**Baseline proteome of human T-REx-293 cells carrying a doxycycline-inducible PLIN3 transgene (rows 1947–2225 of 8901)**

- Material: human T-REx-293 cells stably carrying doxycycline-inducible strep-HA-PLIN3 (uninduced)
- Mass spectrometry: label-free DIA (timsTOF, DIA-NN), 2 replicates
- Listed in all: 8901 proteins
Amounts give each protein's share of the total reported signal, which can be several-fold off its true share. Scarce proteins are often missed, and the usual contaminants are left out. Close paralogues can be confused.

1947. GNG12  100 ppm
1948. LRWD1  100 ppm
1949. AGPAT1  100 ppm
1950. CYRIB  100 ppm
1951. EMC4  100 ppm
1952. HELZ  100 ppm
1953. SMARCC1  100 ppm
1954. SNX4  100 ppm
1955. PTDSS1  100 ppm
1956. PALS2  100 ppm
1957. RECQL  100 ppm
1958. DIABLO  100 ppm
1959. PPP1R7  100 ppm
1960. MYO6  100 ppm
1961. RACGAP1  100 ppm
1962. POR  100 ppm
1963. PSMG3  100 ppm
1964. ZFYVE27  100 ppm
1965. LUZP1  100 ppm
1966. WTAP  100 ppm
1967. THOC5  100 ppm
1968. BCAT2  100 ppm
1969. CTNND1  100 ppm
1970. SUCLG1  100 ppm
1971. MRPS18B  100 ppm
1972. SRPRA  100 ppm
1973. GPD2  100 ppm
1974. EIF2B4  100 ppm
1975. MRPS26  100 ppm
1976. RCL1  100 ppm
1977. AFF1  100 ppm
1978. CHAMP1  100 ppm
1979. SUPT6H  100 ppm
1980. PI4K2A  100 ppm
1981. TMED7  100 ppm
1982. SH3BGRL3  100 ppm
1983. CAST  100 ppm
1984. NOP53  100 ppm
1985. IVD  100 ppm
1986. SEC31A  100 ppm
1987. IRF2BP2  100 ppm
1988. SKIC3  100 ppm
1989. FBXO38  100 ppm
1990. NUDCD2  100 ppm
1991. SEC62  99 ppm
1992. UQCR10  99 ppm
1993. SCPEP1  99 ppm
1994. TRMT112  99 ppm
1995. GALK1  99 ppm
1996. DPH2  99 ppm
1997. ANXA1  99 ppm
1998. TM9SF4  99 ppm
1999. EPS15L1  99 ppm
2000. PELO  99 ppm
2001. CWC15  99 ppm
2002. LRRC49  99 ppm
2003. MOV10  99 ppm
2004. CCDC6  99 ppm
2005. UBL4A  99 ppm
2006. NDUFA10  99 ppm
2007. POLR2A  99 ppm
2008. PPIL4  99 ppm
2009. MPI  99 ppm
2010. UCK2  98 ppm
2011. SEC16A  98 ppm
2012. PAK2  98 ppm
2013. FAM171B  98 ppm
2014. TAX1BP3  98 ppm
2015. ABCB10  98 ppm
2016. UBQLN4  98 ppm
2017. MRPL14  98 ppm
2018. P4HA1  98 ppm
2019. SOAT1  98 ppm
2020. KANK2  97 ppm
2021. MRPS30  97 ppm
2022. RAB13  97 ppm
2023. STXBP3  97 ppm
2024. RBBP5  97 ppm
2025. MORC2  97 ppm
2026. RHOT2  97 ppm
2027. AK3  97 ppm
2028. USP33  97 ppm
2029. PAPOLA  97 ppm
2030. MRPL34  97 ppm
2031. PQBP1  97 ppm
2032. VAMP7  97 ppm
2033. GOLPH3  97 ppm
2034. ARHGAP17  97 ppm
2035. ADK  97 ppm
2036. RP2  97 ppm
2037. EIF2AK2  97 ppm
2038. DAD1  97 ppm
2039. CHMP2A  97 ppm
2040. UGP2  97 ppm
2041. GUK1  97 ppm
2042. POLD1  96 ppm
2043. GATAD2B  96 ppm
2044. RGP1  96 ppm
2045. WNK1  96 ppm
2046. BUD31  96 ppm
2047. SHTN1  96 ppm
2048. ARL2  96 ppm
2049. STEEP1  96 ppm
2050. NUTF2  96 ppm
2051. DDX20  96 ppm
2052. IDH3G  96 ppm
2053. ASS1  96 ppm
2054. QKI  96 ppm
2055. VPS45  95 ppm
2056. CHMP1B  95 ppm
2057. EXOSC5  95 ppm
2058. EIF4G3  95 ppm
2059. RAB5B  95 ppm
2060. FOXC1  95 ppm
2061. ALCAM  95 ppm
2062. OS9  95 ppm
2063. TOMM7  95 ppm
2064. GYS1  95 ppm
2065. STAG2  95 ppm
2066. SMAP1  95 ppm
2067. VPS25  95 ppm
2068. ABHD10  95 ppm
2069. FKBP5  95 ppm
2070. ECPAS  95 ppm
2071. TSEN2  95 ppm
2072. NDUFS6  95 ppm
2073. POLR3F  95 ppm
2074. MEPCE  95 ppm
2075. TRIM13  95 ppm
2076. GINS1  95 ppm
2077. RFT1  95 ppm
2078. AP2S1  94 ppm
2079. ATP6V1H  94 ppm
2080. HMGN3  94 ppm
2081. COX7B  94 ppm
2082. DNAJC11  94 ppm
2083. PUS7  94 ppm
2084. MRPL54  94 ppm
2085. DHRS7B  94 ppm
2086. RPRD1A  94 ppm
2087. ARPC1B  94 ppm
2088. G3BP2  94 ppm
2089. NEU1  94 ppm
2090. PACSIN2  94 ppm
2091. MOB4  94 ppm
2092. SUMO1P1/SUMO1  94 ppm
2093. PPP1R12A  94 ppm
2094. TM9SF3  94 ppm
2095. ERLIN1  94 ppm
2096. UBLCP1  94 ppm
2097. UMPS  94 ppm
2098. SDAD1  93 ppm
2099. CUL2  93 ppm
2100. PPID  93 ppm
2101. NRBP1  93 ppm
2102. GADD45GIP1  93 ppm
2103. RPAP3  93 ppm
2104. NIPBL  93 ppm
2105. SLC39A14  93 ppm
2106. AK1  93 ppm
2107. ACSL4  93 ppm
2108. YRDC  93 ppm
2109. TM9SF2  93 ppm
2110. CAB39L  93 ppm
2111. ALKBH5  93 ppm
2112. SFSWAP  93 ppm
2113. FANCI  93 ppm
2114. IDI1  93 ppm
2115. CAPN2  93 ppm
2116. DLG1  93 ppm
2117. UTP6  93 ppm
2118. RTCA  93 ppm
2119. NIF3L1  92 ppm
2120. MRPS21  92 ppm
2121. RBM6  92 ppm
2122. CHAF1A  92 ppm
2123. GALM  92 ppm
2124. PRIM2  92 ppm
2125. NDUFB6  92 ppm
2126. GIGYF2  92 ppm
2127. UEVLD  92 ppm
2128. PSEN1  92 ppm
2129. GLG1  92 ppm
2130. YTHDC1  92 ppm
2131. BCAT1  92 ppm
2132. CACUL1  91 ppm
2133. CPSF1  91 ppm
2134. ARMC5  91 ppm
2135. XRCC1  91 ppm
2136. LEMD2  91 ppm
2137. OSBPL8  91 ppm
2138. TACC3  91 ppm
2139. FN1  91 ppm
2140. NCAPD2  91 ppm
2141. NIT2  91 ppm
2142. CRNKL1  91 ppm
2143. CHMP1A  91 ppm
2144. NUP153  91 ppm
2145. GAK  91 ppm
2146. GTF2F2  91 ppm
2147. MTPN  91 ppm
2148. NOL10  91 ppm
2149. MRPL55  91 ppm
2150. CYFIP1  90 ppm
2151. NPC1  90 ppm
2152. SCAMP2  90 ppm
2153. BNIP1  90 ppm
2154. DCTN3  90 ppm
2155. ATPAF1  90 ppm
2156. XPO7  90 ppm
2157. SLTM  90 ppm
2158. COX5A  90 ppm
2159. IGSF3  90 ppm
2160. IRF2BP1  90 ppm
2161. OCRL  90 ppm
2162. SYNGR2  90 ppm
2163. PLAA  90 ppm
2164. ACACA  90 ppm
2165. GAPVD1  90 ppm
2166. PREB  90 ppm
2167. SDF2  90 ppm
2168. AFDN  90 ppm
2169. LAMC1  90 ppm
2170. TRMT61A  90 ppm
2171. MRPL21  90 ppm
2172. PDS5B  90 ppm
2173. FXR1  90 ppm
2174. MRPS6  90 ppm
2175. GNAI1  90 ppm
2176. SNAP23  89 ppm
2177. LARS2  89 ppm
2178. UBE2T  89 ppm
2179. IMPA1  89 ppm
2180. IRGQ  89 ppm
2181. HARS2  89 ppm
2182. ASDURF  89 ppm
2183. MAN2B1  89 ppm
2184. ATP6AP2  89 ppm
2185. MT-ND5  89 ppm
2186. FNTA  89 ppm
2187. AAR2  89 ppm
2188. ARPC5  89 ppm
2189. GPATCH4  89 ppm
2190. POLE3  89 ppm
2191. VKORC1L1  89 ppm
2192. MRPL4  89 ppm
2193. RSU1  89 ppm
2194. HELLS  89 ppm
2195. ATP6V1E1  89 ppm
2196. ATP6AP1  88 ppm
2197. NXF1  88 ppm
2198. DNAJC5  88 ppm
2199. NAPG  88 ppm
2200. TBC1D1  88 ppm
2201. EEA1  88 ppm
2202. MED23  88 ppm
2203. ENOPH1  88 ppm
2204. FIS1  88 ppm
2205. GLUL  88 ppm
2206. TJP1  88 ppm
2207. MIX23  88 ppm
2208. BABAM1  88 ppm
2209. STAM  88 ppm
2210. USP9Y/USP9X  88 ppm
2211. SUPV3L1  88 ppm
2212. GSTM3  88 ppm
2213. ZNF598  88 ppm
2214. ACTR10  88 ppm
2215. TNRC6B  87 ppm
2216. SLC35B2  87 ppm
2217. NOL6  87 ppm
2218. GNL1  87 ppm
2219. SUCLA2  87 ppm
2220. CFDP1  87 ppm
2221. IBA57  87 ppm
2222. RRP9  87 ppm
2223. MORF4L1  87 ppm
2224. XAB2  87 ppm
2225. TENT4B  87 ppm